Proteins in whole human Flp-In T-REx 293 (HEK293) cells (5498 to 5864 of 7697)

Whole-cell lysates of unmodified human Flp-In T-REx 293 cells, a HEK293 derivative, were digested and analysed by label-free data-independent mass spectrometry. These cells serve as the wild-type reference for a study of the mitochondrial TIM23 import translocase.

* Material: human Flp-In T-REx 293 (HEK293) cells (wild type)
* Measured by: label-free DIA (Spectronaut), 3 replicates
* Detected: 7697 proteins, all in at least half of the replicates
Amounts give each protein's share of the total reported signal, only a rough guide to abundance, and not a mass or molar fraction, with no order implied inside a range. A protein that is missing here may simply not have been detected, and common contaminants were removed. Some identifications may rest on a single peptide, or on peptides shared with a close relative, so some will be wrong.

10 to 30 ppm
* ABCC5 ATP-binding cassette sub-family C member 5
* ABHD14B Putative protein-lysine deacylase ABHD14B
* AFG1L AFG1-like ATPase
* AKAP1 A-kinase anchor protein 1, mitochondrial
* ALAD Delta-aminolevulinic acid dehydratase
* AMDHD2 N-acetylglucosamine-6-phosphate deacetylase
* ANAPC16 Anaphase-promoting complex subunit 16
* ANGEL1 Protein angel homolog 1
* ANKRD13A Ankyrin repeat domain-containing protein 13A
* ANO10 Anoctamin-10
* AP4E1 AP-4 complex subunit epsilon-1
* APC Adenomatous polyposis coli protein
* ARHGAP10 Rho GTPase-activating protein 10
* AS3MT Arsenite methyltransferase
* ASAP1 Arf-GAP with SH3 domain, ANK repeat and PH domain-containing protein 1
* ATP11B Phospholipid-transporting ATPase IF
* ATP13A2 Polyamine-transporting ATPase 13A2
* ATP9A Probable phospholipid-transporting ATPase IIA
* BAG4 BAG family molecular chaperone regulator 4
* BANP Protein BANP
* BAP1 Ubiquitin carboxyl-terminal hydrolase BAP1
* BMP2K BMP-2-inducible protein kinase
* BRF1 Transcription factor IIIB 90 kDa subunit
* C2orf49 Ashwin
* CACUL1 CDK2-associated and cullin domain-containing protein 1
* CASC3 Protein CASC3
* CAST Calpastatin
* CBX4 E3 SUMO-protein ligase CBX4
* CCDC51 Mitochondrial potassium channel
* CCDC71 Coiled-coil domain-containing protein 71
* CCDC8 Coiled-coil domain-containing protein 8
* CCDC9 Coiled-coil domain-containing protein 9
* CCDC91 Coiled-coil domain-containing protein 91
* CCNY Cyclin-Y
* CCNYL1 Cyclin-Y-like protein 1
* CEP135 Centrosomal protein of 135 kDa
* CHPF2 Chondroitin sulfate glucuronyltransferase
* CHST12 Carbohydrate sulfotransferase 12
* CNTRL Centriolin
* COL4A2 Collagen alpha-2(IV) chain
* COL6A1 Collagen alpha-1(VI) chain
* COX11 Cytochrome c oxidase assembly protein COX11, mitochondrial
* COX16 Cytochrome c oxidase assembly protein COX16 homolog, mitochondrial
* CPEB4 Cytoplasmic polyadenylation element-binding protein 4
* CSTF2 Cleavage stimulation factor subunit 2
* CTSV Cathepsin L2
* DENND4A C-myc promoter-binding protein
* DHX34 Probable ATP-dependent RNA helicase DHX34
* DLX5/DLX2 Homeobox protein DLX-5
* DOCK1 Dedicator of cytokinesis protein 1
* DPAGT1 UDP-N-acetylglucosamine--dolichyl-phosphate N-acetylglucosaminephosphotransferase
* DUSP9 Dual specificity protein phosphatase 9
* DYM Dymeclin
* E2F4 Transcription factor E2F4
* EAPP E2F-associated phosphoprotein
* ENTPD6 Ectonucleoside triphosphate diphosphohydrolase 6
* EOGT EGF domain-specific O-linked N-acetylglucosamine transferase
* EOLA1 Protein EOLA1
* EPHX4 Epoxide hydrolase 4
* EPN2 Epsin-2
* F8A1 40-kDa huntingtin-associated protein
* FAM169A Soluble lamin-associated protein of 75 kDa
* FAM210A Protein FAM210A
* FAM234B Protein FAM234B
* FARP2 FERM, ARHGEF and pleckstrin domain-containing protein 2
* FARS2 Phenylalanine--tRNA ligase, mitochondrial
* FKRP Ribitol 5-phosphate transferase FKRP
* FSTL1 Follistatin-related protein 1
* FUT11 GDP-fucose protein O-fucosyltransferase 4
* FYCO1 FYVE and coiled-coil domain-containing protein 1
* GAREM1 GRB2-associated and regulator of MAPK protein 1
* GCHFR GTP cyclohydrolase 1 feedback regulatory protein
* GNG5 Guanine nucleotide-binding protein G(I)/G(S)/G(O) subunit gamma-5
* GPRC5A Retinoic acid-induced protein 3
* GRID1 Glutamate receptor ionotropic, delta-1
* GTF2H1 General transcription factor IIH subunit 1
* GTPBP6 Putative GTP-binding protein 6
* HINT2 Adenosine 5'-monophosphoramidase HINT2
* IFT88 Intraflagellar transport protein 88 homolog
* ILRUN Protein ILRUN
* INO80 Chromatin-remodeling ATPase INO80
* INPP5F Phosphatidylinositide phosphatase SAC2
* INPPL1 Phosphatidylinositol 3,4,5-trisphosphate 5-phosphatase 2
* ISL2 Insulin gene enhancer protein ISL-2
* ITFG2 KICSTOR complex protein ITFG2
* ITSN2 Intersectin-2
* KAT5 Histone acetyltransferase KAT5
* KCMF1 E3 ubiquitin-protein ligase KCMF1
* KDM5A Lysine-specific demethylase 5A
* KIF13B Kinesin-like protein KIF13B
* KMT2A Histone-lysine N-methyltransferase 2A
* LACTB Serine beta-lactamase-like protein LACTB, mitochondrial
* LCOR Ligand-dependent corepressor
* LENG1 Leukocyte receptor cluster member 1
* LHPP Phospholysine phosphohistidine inorganic pyrophosphate phosphatase
* LPIN1 Phosphatidate phosphatase LPIN1
* LRCH3 DISP complex protein LRCH3
* LRIG1 Leucine-rich repeats and immunoglobulin-like domains protein 1
* LXN Latexin
* LYRM1 LYR motif-containing protein 1
* MADD MAP kinase-activating death domain protein
* MAFG Transcription factor MafG
* MANEA Glycoprotein endo-alpha-1,2-mannosidase
* MAP3K21 Mitogen-activated protein kinase kinase kinase 21
* MB21D2 Nucleotidyltransferase MB21D2
* MCEE Methylmalonyl-CoA epimerase, mitochondrial
* MCM9 DNA helicase MCM9
* MED4 Mediator of RNA polymerase II transcription subunit 4
* MIER3 Mesoderm induction early response protein 3
* MLLT3 Protein AF-9
* MRPL30 Large ribosomal subunit protein uL30m
* NAT1 Arylamine N-acetyltransferase 1
* NCAM1 Neural cell adhesion molecule 1
* NDFIP2 NEDD4 family-interacting protein 2
* NEPRO Nucleolus and neural progenitor protein
* NIPA1 Magnesium transporter NIPA1
* OSBPL10 Oxysterol-binding protein-related protein 10
* OTUD3 OTU domain-containing protein 3
* OTULINL Inactive ubiquitin thioesterase OTULINL
* PAAT ATPase PAAT
* PAPOLG Poly(A) polymerase gamma
* PARS2 Probable proline--tRNA ligase, mitochondrial
* PCGF1 Polycomb group RING finger protein 1
* PCTP Phosphatidylcholine transfer protein
* PDE4DIP Myomegalin
* PEMT Phosphatidylethanolamine N-methyltransferase
* PHACTR4 Phosphatase and actin regulator 4
* PHRF1 PHD and RING finger domain-containing protein 1
* PIK3R3 Phosphatidylinositol 3-kinase regulatory subunit gamma
* PITX3/PITX2 Pituitary homeobox 3
* PKP4 Plakophilin-4
* PLEKHF1 Pleckstrin homology domain-containing family F member 1
* PLPP1 Phospholipid phosphatase 1
* PLXNA1 Plexin-A1
* PNISR Arginine/serine-rich protein PNISR
* PNPLA2 Patatin-like phospholipase domain-containing protein 2
* POLE2 DNA polymerase epsilon subunit 2
* PPFIA3 Liprin-alpha-3
* PPM1L Protein phosphatase 1L
* PPP4R3B Serine/threonine-protein phosphatase 4 regulatory subunit 3B
* PRKRIP1 PRKR-interacting protein 1
* PTPN14 Tyrosine-protein phosphatase non-receptor type 14
* PTS 6-pyruvoyl tetrahydrobiopterin synthase
* RAB27A Ras-related protein Rab-27A
* RAB4B Ras-related protein Rab-4B
* RALB Ras-related protein Ral-B
* RASAL2 Ras GTPase-activating protein nGAP
* RBM33 RNA-binding protein 33
* RBM47 RNA-binding protein 47
* RC3H2 Roquin-2
* RECK Reversion-inducing cysteine-rich protein with Kazal motifs
* RETREG1 Reticulophagy regulator 1
* RHBDD3 Rhomboid domain-containing protein 3
* RNPC3 RNA-binding region-containing protein 3
* RSF1 Remodeling and spacing factor 1
* RSPRY1 RING finger and SPRY domain-containing protein 1
* RUFY2 RUN and FYVE domain-containing protein 2
* RUFY3 Protein RUFY3
* SENP2 Sentrin-specific protease 2
* SF3B5 Splicing factor 3B subunit 5
* SIL1 Nucleotide exchange factor SIL1
* SIN3B Paired amphipathic helix protein Sin3b
* SIPA1L1 Signal-induced proliferation-associated 1-like protein 1
* SIRT5 NAD-dependent protein deacylase sirtuin-5, mitochondrial
* SIRT6 NAD-dependent protein deacylase sirtuin-6
* SIVA1 Apoptosis regulatory protein Siva
* SLC20A1 Sodium-dependent phosphate transporter 1
* SLC25A32 Solute carrier family 25 member 32
* SLC25A36 Solute carrier family 25 member 36
* SLC26A2 Sulfate transporter
* SLC35D1 Nucleotide sugar transporter SLC35D1
* SLC6A6 Sodium- and chloride-dependent taurine transporter
* SMAD2 Mothers against decapentaplegic homolog 2
* SMG6 Telomerase-binding protein EST1A
* SMYD4 Protein-lysine N-methyltransferase SMYD4
* SORL1 Sortilin-related receptor
* SOS1 Son of sevenless homolog 1
* SPG7 Mitochondrial inner membrane m-AAA protease component paraplegin
* SRXN1 Sulfiredoxin-1
* STARD3NL STARD3 N-terminal-like protein
* STK11IP Serine/threonine-protein kinase 11-interacting protein
* SUFU Suppressor of fused homolog
* SUOX Sulfite oxidase, mitochondrial
* SUV39H2 Histone-lysine N-methyltransferase SUV39H2
* SV2A Synaptic vesicle glycoprotein 2A
* SYNJ1 Synaptojanin-1
* TAOK2 Serine/threonine-protein kinase TAO2
* TAOK3 Serine/threonine-protein kinase TAO3
* TASOR Protein TASOR
* TBC1D22B TBC1 domain family member 22B
* TBC1D7 TBC1 domain family member 7
* TDRKH Tudor and KH domain-containing protein
* THEM4 Acyl-coenzyme A thioesterase THEM4
* TMEM104 Transmembrane protein 104
* TMEM179B Transmembrane protein 179B
* TMEM230 Transmembrane protein 230
* TMF1 TATA element modulatory factor
* TOPORS E3 ubiquitin-protein ligase Topors
* TOR2A Torsin-2A
* TRAF7 E3 ubiquitin-protein ligase TRAF7
* TSPAN9 Tetraspanin-9
* TTC7B Tetratricopeptide repeat protein 7B
* TTF1 Transcription termination factor 1
* UACA Uveal autoantigen with coiled-coil domains and ankyrin repeats
* VHL von Hippel-Lindau disease tumor suppressor
* VMA22 Vacuolar ATPase assembly protein VMA22
* VPS8 Vacuolar protein sorting-associated protein 8 homolog
* WDR35 WD repeat-containing protein 35
* WDR59 GATOR2 complex protein WDR59
* WDR89 WD repeat-containing protein 89
* WDSUB1 WD repeat, SAM and U-box domain-containing protein 1
* WIPF2 WAS/WASL-interacting protein family member 2
* YJU2B Probable splicing factor YJU2B
* ZFC3H1 Zinc finger C3H1 domain-containing protein
* ZFP64 Zinc finger protein 64
* ZKSCAN1 Zinc finger protein with KRAB and SCAN domains 1
* ZNF189 Zinc finger protein 189
* ZNF48 Zinc finger protein 48
* ZNF629 Zinc finger protein 629

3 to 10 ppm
* ADAT3 Probable inactive tRNA-specific adenosine deaminase-like protein 3
* ADCY9 Adenylate cyclase type 9
* AGFG2 Arf-GAP domain and FG repeat-containing protein 2
* AIRIM AFG2-interacting ribosome maturation factor
* APOBEC3F DNA dC->dU-editing enzyme APOBEC-3F
* ARFRP1 ADP-ribosylation factor-related protein 1
* ARSK Arylsulfatase K
* B4GALT1 Beta-1,4-galactosyltransferase 1
* BAG1 BAG family molecular chaperone regulator 1
* BOLA1 BolA-like protein 1
* C3orf33 Protein C3orf33
* CALCOCO1 Calcium-binding and coiled-coil domain-containing protein 1
* CAMKK1 Calcium/calmodulin-dependent protein kinase kinase 1
* CARD19 Caspase recruitment domain-containing protein 19
* CCDC138 Coiled-coil domain-containing protein 138
* CCDC88A Girdin
* CDK16 Cyclin-dependent kinase 16
* CENPK Centromere protein K
* CEP78 Centrosomal protein of 78 kDa
* CERS5 Ceramide synthase 5
* COX18 Cytochrome c oxidase assembly protein COX18, mitochondrial
* COX20 Cytochrome c oxidase assembly protein COX20, mitochondrial
* CWC25 Pre-mRNA-splicing factor CWC25 homolog
* CYP4X1 Cytochrome P450 4X1
* DAPK3 Death-associated protein kinase 3
* DCAF12 DDB1- and CUL4-associated factor 12
* DDHD1 Phospholipase DDHD1
* DGKH Diacylglycerol kinase eta
* DGUOK Deoxyguanosine kinase, mitochondrial
* DHRS3 Short-chain dehydrogenase/reductase 3
* DNMBP Dynamin-binding protein
* DRAM2 DNA damage-regulated autophagy modulator protein 2
* DTWD2 tRNA-uridine aminocarboxypropyltransferase 2
* DUSP14 Dual specificity protein phosphatase 14
* EFCAB14 EF-hand calcium-binding domain-containing protein 14
* EFR3B Protein EFR3 homolog B
* EGFR Epidermal growth factor receptor
* EIF4E3 Eukaryotic translation initiation factor 4E type 3
* ESCO2 N-acetyltransferase ESCO2
* ESS2 Splicing factor ESS-2 homolog
* FADS1 Acyl-CoA (8-3)-desaturase
* FANCB Fanconi anemia group B protein
* FAS Tumor necrosis factor receptor superfamily member 6
* FEM1A Protein fem-1 homolog A
* GALNT11 Polypeptide N-acetylgalactosaminyltransferase 11
* GJA1 Gap junction alpha-1 protein
* GPR107 Protein GPR107
* GPR180 Integral membrane protein GPR180
* GSE1 Genetic suppressor element 1
* GSTZ1 Maleylacetoacetate isomerase
* GTF2H3 General transcription factor IIH subunit 3
* HERC1 Probable E3 ubiquitin-protein ligase HERC1
* HGSNAT Heparan-alpha-glucosaminide N-acetyltransferase
* HOXA5 Homeobox protein Hox-A5
* HSPB1 Heat shock protein beta-1
* ICE1 Little elongation complex subunit 1
* INPP5B Type II inositol 1,4,5-trisphosphate 5-phosphatase
* JADE1 Protein Jade-1
* JPT1 Jupiter microtubule associated homolog 1
* KHDC4 KH homology domain-containing protein 4
* KIAA1217 Sickle tail protein homolog
* KIF7 Kinesin-like protein KIF7
* KLHL11 Kelch-like protein 11
* KLHL12 Kelch-like protein 12
* LIPT2 Octanoyl-[acyl-carrier-protein]:protein N-octanoyltransferase LIPT2, mitochondrial
* LRSAM1 E3 ubiquitin-protein ligase LRSAM1
* MAOA Amine oxidase [flavin-containing] A
* MAP2K5 Dual specificity mitogen-activated protein kinase kinase 5
* MCC Colorectal mutant cancer protein
* MED8 Mediator of RNA polymerase II transcription subunit 8
* METTL15 12S rRNA N(4)-cytidine methyltransferase METTL15
* MFAP3 Microfibril-associated glycoprotein 3
* MGAT4B Alpha-1,3-mannosyl-glycoprotein 4-beta-N-acetylglucosaminyltransferase B
* MIB2 E3 ubiquitin-protein ligase MIB2
* MIF4GD MIF4G domain-containing protein
* MIS18A Protein Mis18-alpha
* MKRN1 E3 ubiquitin-protein ligase makorin-1
* MND1 Meiotic nuclear division protein 1 homolog
* MOCS3 Adenylyltransferase and sulfurtransferase MOCS3
* MON1A Vacuolar fusion protein MON1 homolog A
* MTERF4 Transcription termination factor 4, mitochondrial
* MTG1 Mitochondrial ribosome-associated GTPase 1
* NDUFAF1 Complex I intermediate-associated protein 30, mitochondrial
* NEO1 Neogenin
* NKIRAS1 NF-kappa-B inhibitor-interacting Ras-like protein 1
* NOPCHAP1 NOP protein chaperone 1
* OS9 Protein OS-9
* OSGEPL1 tRNA N6-adenosine threonylcarbamoyltransferase, mitochondrial
* PACS2 Phosphofurin acidic cluster sorting protein 2
* PCGF5 Polycomb group RING finger protein 5
* PGS1 CDP-diacylglycerol--glycerol-3-phosphate 3-phosphatidyltransferase, mitochondrial
* PICK1 PRKCA-binding protein
* PITPNC1 Cytoplasmic phosphatidylinositol transfer protein 1
* PLEKHF2 Pleckstrin homology domain-containing family F member 2
* POU3F2 POU domain, class 3, transcription factor 2
* PRDM10 PR domain zinc finger protein 10
* PRR11 Proline-rich protein 11
* PTP4A1 Protein tyrosine phosphatase type IVA 1
* PTPRA Receptor-type tyrosine-protein phosphatase alpha
* PTPRS Receptor-type tyrosine-protein phosphatase S
* PUSL1 tRNA pseudouridine synthase-like 1
* RAB3D Ras-related protein Rab-3D
* SDHAF1 Succinate dehydrogenase assembly factor 1, mitochondrial
* SESTD1 SEC14 domain and spectrin repeat-containing protein 1
* SETD2 Histone-lysine N-methyltransferase SETD2
* SHCBP1 SHC SH2 domain-binding protein 1
* SIMC1 SUMO-interacting motif-containing protein 1
* SLC12A9 Solute carrier family 12 member 9
* SLC16A10 Monocarboxylate transporter 10
* SLC22A23 Solute carrier family 22 member 23
* SLC25A26 Mitochondrial S-adenosylmethionine carrier protein
* SLC27A3 Long-chain fatty acid transport protein 3
* SLC2A13 Proton myo-inositol cotransporter
* SLC37A4 Glucose-6-phosphate exchanger SLC37A4
* SLIT2 Slit homolog 2 protein
* SNRNP27 U4/U6.U5 small nuclear ribonucleoprotein 27 kDa protein
* SNX13 Sorting nexin-13
* STAG1 Cohesin subunit SA-1
* SZRD1 SUZ RNA-binding domain-containing
* TAF1 Transcription initiation factor TFIID subunit 1
* TAF12 Transcription initiation factor TFIID subunit 12
* TBC1D10A TBC1 domain family member 10A
* TEDC1 Tubulin epsilon and delta complex protein 1
* TEFM Transcription elongation factor, mitochondrial
* TGFB1 Transforming growth factor beta-1 proprotein
* THUMPD2 U6 snRNA (guanine-N(2))-methyltransferase THUMPD2
* TM7SF2 Delta(14)-sterol reductase TM7SF2
* TMEM129 E3 ubiquitin-protein ligase TM129
* TMEM68 DGAT1/2-independent enzyme synthesizing storage lipids
* TMT1B Thiol S-methyltransferase TMT1B
* TNFAIP8 Tumor necrosis factor alpha-induced protein 8
* TOM1 Target of Myb1 membrane trafficking protein
* TPRG1L Tumor protein p63-regulated gene 1-like protein
* TRAF3 TNF receptor-associated factor 3
* TRAPPC14 Trafficking protein particle complex subunit 14
* TRIM38 E3 ubiquitin-protein ligase TRIM38
* UEVLD Ubiquitin-conjugating enzyme E2 variant 3
* UPRT Uracil phosphoribosyltransferase homolog
* VASP Vasodilator-stimulated phosphoprotein
* VPS54 Vacuolar protein sorting-associated protein 54
* VRK2 Serine/threonine-protein kinase VRK2
* WEE1 Wee1-like protein kinase
* XPA DNA repair protein complementing XP-A cells
* ZFAND2B AN1-type zinc finger protein 2B
* ZFAND5 AN1-type zinc finger protein 5
* ZMYM1 Zinc finger MYM-type protein 1
* ZNF148 Zinc finger protein 148
* ZNF592 Zinc finger protein 592